MG 24:0

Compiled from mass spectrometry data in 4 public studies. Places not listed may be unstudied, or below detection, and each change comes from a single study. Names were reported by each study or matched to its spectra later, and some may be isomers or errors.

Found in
- feces (Mus musculus)	2 studies
- hepatocytes (Homo sapiens)	1 study
- cerebral cortex (Mus musculus)	1 study